== Slc1a2, Excitatory amino acid transporter 2 in Mus musculus ==

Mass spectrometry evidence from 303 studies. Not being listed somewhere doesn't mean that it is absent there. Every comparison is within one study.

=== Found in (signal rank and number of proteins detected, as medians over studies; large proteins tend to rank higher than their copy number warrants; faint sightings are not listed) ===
• medial prefrontal cortex	rank 13 of 2400 (1 study)
• olfactory bulb	rank 33 of 5200 (2 studies, 28 to 38)
• cerebral microvessels	rank 26 of 2300 (1 study)
• cortical GFP-negative cells	rank 36 of 3900 (2 studies, 26 to 47)
• hippocampal graft (Homo sapiens with Mus musculus)	rank 55 of 7600 (1 study)
• frontal cortex	rank 43 of 4200 (3 studies, 17 to 130)
• corpus callosum	rank 59 of 5100 (2 studies, 40 to 78)
• hippocampus	rank 53 of 4100 (49 studies, middle half 35 to 130)
• hippocampal slice culture	rank 35 of 1800 (1 study)
• caudate putamen	rank 33 of 1500 (1 study)
• cerebral cortex	rank 59 of 4500 (15 studies, middle half 38 to 110)
• hypothalamus	rank 58 of 3900 (9 studies, middle half 41 to 130)
• brain	rank 64 of 4400 (48 studies, middle half 44 to 110)
• striatum	rank 67 of 4700 (11 studies, middle half 40 to 92)
• prefrontal cortex	rank 70 of 5100 (3 studies, 60 to 120)
• thalamus	rank 71 of 5200 (2 studies, 44 to 98)
• dentate gyrus granule cell layer	rank 67 of 3700 (1 study)
• hippocampal CA pyramidal cell layer	rank 68 of 3800 (1 study)
• nucleus accumbens	rank 52 of 1700 (4 studies, 49 to 240)
• circle of Willis	rank 87 of 4000 (1 study)
• ventral mesencephalon	rank 56 of 1500 (1 study)
• medial forebrain bundle	rank 57 of 1500 (1 study)
• brainstem	rank 110 of 5000 (2 studies, 29 to 180)
• ventral tegmental area	rank 87 of 3200 (1 study)
• motor cortex	rank 73 of 2100 (1 study)
• somatosensory cortex	rank 34 of 250 (1 study)
• cortex	rank 110 of 2500 (5 studies, 59 to 130)
• dentate gyrus	rank 150 of 3800 (2 studies, 120 to 180)
• spinal cord	rank 150 of 3300 (6 studies, 48 to 190)
• cerebellum	rank 180 of 3400 (13 studies, middle half 130 to 230)
• suprachiasmatic nucleus	rank 120 of 1500 (1 study)
• mixed forebrain culture	rank 190 of 3300 (1 study)
• cultured hippocampal neurons	rank 320 of 4400 (1 study)
• hippocampal neurons	rank 430 of 7300 (2 studies, 190 to 660)
• brain endothelial cells	rank 350 of 4300 (5 studies, 220 to 810)
• forebrain excitatory neurons	rank 420 of 4700 (1 study)
• cortico-hippocampal neurons	rank 380 of 3800 (1 study)
• cone photoreceptors	rank 210 of 1100 (1 study)
• forebrain	rank 440 of 4700 (2 studies, 120 to 750)
• Purkinje cells	rank 390 of 2600 (1 study)
• neural retina	rank 710 of 6200 (2 studies, 650 to 770)
• inhibitory forebrain neurons	rank 570 of 3800 (1 study)
• microglia	rank 780 of 6100 (8 studies, middle half 720 to 1200)
• retina	rank 700 of 3000 (15 studies, middle half 540 to 870)
• cerebrospinal fluid	rank 620 of 1500 (2 studies, 150 to 1100)
• primary neurons	rank 1600 of 9200 (1 study)
• cortical astrocytes	rank 1100 of 3900 (2 studies, 360 to 1800)
• dorsal root ganglion	rank 1400 of 6600 (2 studies, 1100 to 1700)
• astrocytes	rank 1600 of 6800 (2 studies, 31 to 3200)
• cortical cultures	rank 1400 of 4200 (1 study)
• midbrain	rank 1800 of 5100 (1 study)
• spinal cord macrophages	rank 2400 of 8400 (1 study)
• spinal cord stem cell cultures	rank 2200 of 4900 (1 study)
• cortical neurons	rank 2200 of 4900 (7 studies, 1000 to 4200)
• cortical cultures (Mus musculus with Human alphaherpesvirus 1)	rank 2200 of 4100 (1 study)
• cortical neurons (Mus musculus with West Nile virus)	rank 2700 of 4800 (1 study)
• embryo head	rank 3600 of 7400 (1 study)
• liver	rank 3100 of 5300 (35 studies, middle half 2000 to 3600)
• heart	rank 3100 of 4800 (1 study)
• embryonic cerebral cortex	rank 3700 of 5300 (1 study)
• thoracic aorta	rank 5300 of 7900 (1 study)

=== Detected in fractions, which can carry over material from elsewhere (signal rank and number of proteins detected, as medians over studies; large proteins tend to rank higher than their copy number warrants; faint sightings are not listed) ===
• hippocampus, synaptic membranes	rank 10 of 2900 (1 study)
• forebrain, integral membranes	rank 9 of 1900 (1 study)
• brain, membranes	rank 15 of 3900 (3 studies, 15 to 26)
• prefrontal cortex, synaptic membranes	rank 19 of 3100 (1 study)
• cerebral cortex, synaptosomes	rank 28 of 6400 (2 studies, 22 to 34)
• striatum, synaptic membranes	rank 18 of 2700 (2 studies, 11 to 26)
• striatum synaptosomes, synaptosomes	rank 24 of 2500 (1 study)
• cerebral cortex, synaptic membranes	rank 17 of 1100 (1 study)
• hippocampus, synaptosomes	rank 32 of 3900 (6 studies, 4 to 130)
• cerebral cortex, cytosol	rank 50 of 8200 (1 study)
• cerebellum, synaptic membranes	rank 31 of 3000 (1 study)
• cerebral cortex, synaptoneurosomes	rank 42 of 5500 (2 studies, 9 to 75)
• brain, synaptic vesicles	rank 32 of 3100 (1 study)
• brain, synaptoneurosomes	rank 38 of 4300 (1 study)
• synaptosomes	rank 34 of 2300 (2 studies, 24 to 43)
• hippocampus, autophagic vesicles	rank 31 of 1800 (1 study)
• striatum, synaptosomes	rank 48 of 4300 (2 studies, 27 to 69)
• brain, extracellular vesicles	rank 28 of 1300 (5 studies, 16 to 84)
• brain, synaptosomes	rank 34 of 1800 (1 study)
• hippocampus, cytosol	rank 74 of 7800 (1 study)
• brain, amyloid plaques	rank 24 of 610 (1 study)
• inferior colliculus, synaptosome-enriched P2 fraction	rank 74 of 4700 (1 study)
• brain, mitochondria	rank 59 of 2400 (3 studies, 51 to 110)
• striatum, crude synaptosomes	rank 35 of 830 (1 study)
• brain and spinal cord, myelin	rank 89 of 4400 (1 study)
• hippocampus, FACS-sorted mossy fiber synaptosomes	rank 73 of 2400 (1 study)
• hippocampus, plaque penumbra 2	rank 32 of 440 (1 study)
• hippocampus, P2 membrane fraction	rank 92 of 2900 (1 study)
• spinal cord, insoluble fraction	rank 150 of 3800 (1 study)
• hippocampus, plaque penumbra 1	rank 60 of 360 (1 study)
• brain, myelin	rank 100 of 600 (4 studies, 62 to 110)
• striatum, extracellular vesicles	rank 120 of 790 (1 study)
• striatum, synaptic mitochondria	rank 170 of 1000 (1 study)
• retina, membranes	rank 400 of 2600 (2 studies, 240 to 560)
• frontal cortex, synaptosomes	rank 440 of 3000 (1 study)
• cortical neurons, membranes	rank 380 of 1900 (1 study)
• retina outer nuclear layer, outer nuclear layer	rank 690 of 3200 (1 study)
• cortical neuron neurites, neurites	rank 850 of 4500 (1 study)
• cortical neuron soma, soma	rank 980 of 5800 (1 study)
• brain microvessels, microvascular fragments	rank 2400 of 9100 (1 study)

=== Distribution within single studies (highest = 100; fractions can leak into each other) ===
• telencephalon 100, cerebellum 56, spleen 27, lung 24, down to kidney 15
• brain 100, kidney 6, liver 5
• microglia 100, cultured microglia 1
• cerebral cortex 100, hippocampus 95, cerebellum 32
• brain 100, liver 16, kidney 14
• brain 100
• dorsal spinal cord 100, dorsal root ganglion 3, sciatic nerve 2, paw skin 1

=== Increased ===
• brain of C57BL/6J mice | 4 weeks vs 1 week of age | 9.3-fold (n=9)
• astrocytes cultured from postnatal cerebral cortex of C57BL/6J mice | EGF + bFGF vs bFGF alone (10-day culture) | 2.1-fold (n=4)
• kidney of C57BL/6J mice | 4 weeks vs 1 week of age | 1.7-fold (n=10)
• liver of male C57BL/6 mice | NPLC0393 vs no NPLC0393, both with CCl4 | 3.2-fold (n=3)
• liver tissue of adult male C57BL/6N mice on a high-fat diet | IMT vs vehicle, both on a high-fat diet | 1.5-fold (n=3)
• livers of adult female mice after 24 h fasting | hepatocyte Tsc1 knockout vs wild type | 1.5-fold (n=4)
• liver of mice | liver-specific Lonp1 knockout vs wild type | 2.3-fold (n=3)
• liver of male C57BL/6J mice | cold (5 °C) vs thermoneutral (30 °C), 3 weeks | 1.8-fold (n=8)
• cytoplasmic fraction of livers from 3-month-old C57BL/6 mice | p62 T352A knock-in vs p62 wild type, both with hepatocyte Atg7 knockout | 5.4-fold
• liver of mice | long-acting glucagon analogue vs vehicle, chow diet | 2.7-fold (n=4)
• neocortex lysate of CD-1 mice | P0 vs E17 | 5.2-fold (n=3)
• polysome fraction from neocortex of CD-1 mice | E17 vs E15.5 | 2.9-fold (n=3)

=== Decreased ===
• cerebral cortex of 10-day-old mice | Pex2 knockout vs control | 1.6-fold (n=5)
• organotypic hippocampal slice cultures from C57BL/6 mouse pups | Sindbis-eGFP vector (72 h) vs PBS injection | 1.6-fold (n=6)
• liver of male C57BL/6 mice | CCl4 vs olive oil control | 5.4-fold (n=3)
• liver of C57BL/6J mice | 4 weeks vs 1 week of age | 6.3-fold (n=10)
• livers of adult female mice after 24 h fasting | hepatocyte Tsc1 knockout with RagA GTP vs wild type | 1.7-fold (n=4)
• liver of mice | advanced NASH (fibrotic) vs normal | 1.6-fold (n=8)
• cytoplasmic fraction of livers from 3-month-old C57BL/6 mice | hepatocyte-specific Atg7 knockout vs control | 14-fold
• primary hepatocytes isolated from liver of adult male C57BL/6NTac mice and 2D-cultured vs liver of adult male C57BL/6NTac mice | 24 h 2D culture of primary hepatocytes vs whole liver | quantified only in Liver (n=8)
• retinas of young adult C57BL/6J mice raised in the dark until P28 then in cyclic light | rd10 retinal degeneration vs wild type | 1.6-fold (n=6)

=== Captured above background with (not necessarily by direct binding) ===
• streptavidin pull-downs of biotinylated proteins from cortex of adult mice with astrocyte-specific AAV expression | astrocyte TurboID pull-down vs tdTomato control pull-down, both PBS-injected | 3.4-fold (n=3)
• streptavidin pull-downs of biotinylated proteins from cortex of adult mice with astrocyte-specific AAV expression | astrocyte TurboID pull-down vs tdTomato control pull-down, both LPS-injected | 4.8-fold (n=3)
• streptavidin pull-downs of biotinylated proteins from isolated cortical blood vessels of adult mice with astrocyte-specific AAV expression | astrocyte TurboID endfoot pull-down vs tdTomato control pull-down, both PBS-injected | 7.1-fold (n=3)
• streptavidin pull-downs of biotinylated proteins from isolated cortical blood vessels of adult mice with astrocyte-specific AAV expression | astrocyte TurboID endfoot pull-down vs tdTomato control pull-down, both LPS-injected | 11-fold (n=3)
• brain tissue of wild-type and R6/2 Huntington's disease model mice, co-immunoprecipitation | anti-RBM5 mouse antibody pull-down vs no-antibody control, R6/2 model | 2.6-fold (n=4)
• pull-downs with anti-gephyrin or control binders from cortex and hippocampus lysates of adult C57BL/6J mice vs pull-downs with control IgG from cortex and hippocampus lysates of adult C57BL/6J mice | anti-gephyrin antibody 3B11 pull-down vs control IgG pull-down | 6.3-fold (n=3, technical repeats)
• streptavidin pull-downs of biotinylated proteins from brain of adult mice | Arl13b-TurboID vs wild type without TurboID | 17-fold (n=3)
• streptavidin pull-downs from cortex of adult mice | Aldh1l1-TurboID astrocyte pull-down vs no-TurboID control pull-down | 20-fold (n=5)
• anti-14-3-3θ pull-downs from cortex of 3-month-old mice vs rabbit IgG control pull-downs from cortex of 3-month-old mice | anti-14-3-3θ pull-down vs rabbit IgG pull-down in Cre control mice | 3.7-fold (n=12)

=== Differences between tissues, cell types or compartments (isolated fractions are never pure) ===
• Mus musculus brain | MDVs vs parental mitochondria, PINK1 wild-type | 2.7-fold lower (n=3)
• Mus musculus brain | MDVs vs parental mitochondria, PINK1 knockout | 2.3-fold lower (n=3)
• Mus musculus brain | pericentric heterochromatin vs whole nuclei, brain | quantified only in brain nuclei (n=3)
• Mus musculus | brain capillary fraction vs whole brain lysate | 4.3-fold lower (n=4)
• Mus musculus | isolated brain endothelial cells vs full brain tissue | 6.2-fold lower (n=4)
• Mus musculus synaptic membranes | cerebellum vs hippocampus, males | 1.6-fold lower (n=4)
• Mus musculus | cerebellum vs frontal cortex | 1.8-fold lower (n=8)
• Mus musculus | GFP-positive interneurons vs GFP-negative cells, both from sham mice | 4.3-fold lower (n=6)
• Mus musculus | GFP-positive interneurons vs GFP-negative cells, both sham | 3.7-fold lower (n=6)
• Mus musculus | dorsal spinal cord vs dorsal root ganglia | 30-fold higher (n=6)
• Mus musculus | kidney vs brain | 18-fold lower (n=2)
• Mus musculus | kidney vs brain | 7.4-fold lower (n=2)
• Mus musculus nuclear extract | kidney vs liver, ZT7 | quantified only in Liver ZT7 (n=3)
• Mus musculus nuclear extract | kidney vs liver, ZT10 | quantified only in Liver ZT10 (n=3)
• hepatocytes sorted by CD73 and E-cadherin from mouse liver | lobule layer 8 vs lobule layer 1 | 960-fold lower (n=5)
• Mus musculus | liver vs brain | 21-fold lower (n=2)
• Mus musculus | liver vs brain | 6.1-fold lower (n=2)
• Mus musculus nuclear extract | lung vs liver, ZT10 | quantified only in Liver ZT10 (n=3)
• Mus musculus | outer nuclear layer vs photoreceptor segments, in control mice | 2.3-fold higher (n=6)
• Mus musculus | telencephalon vs cerebellum | 1.8-fold higher (n=4)

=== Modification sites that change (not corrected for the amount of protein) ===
• S24 phosphorylation (P43006): cortex of 4-6 week-old mice | TrkC D240A;D242A knock-in vs wild type | 1.4-fold lower (n=4)
• S530 phosphorylation (P43006): cortex of 4-6 week-old mice | TrkC D240A;D242A knock-in vs wild type | 1.5-fold lower (n=4)
• S530 phosphorylation (P43006): hippocampus of adult male C57BL/6N mice | pilocarpine-induced status epilepticus vs mock treatment, both 4 h after, diazepam given to both | 1.4-fold higher (n=4)
• S530 phosphorylation (P43006): liver of mice | long-acting glucagon analogue vs vehicle, chow diet | 6.7-fold higher (n=4)
• S530 phosphorylation (P43006): liver of mice | long-acting glucagon analogue vs vehicle, wild type on high-fat diet | 4.6-fold higher (n=4)
• S558+S562 phosphorylation (P43006): cortex of 4-6 week-old mice | TrkC D240A;D242A knock-in vs wild type | 1.3-fold higher (n=4)
• Y522 phosphorylation (P43006): hippocampus of adult male C57BL/6N mice | pilocarpine-induced status epilepticus vs mock treatment, both 24 h after, diazepam given to both | 2.1-fold higher (n=4)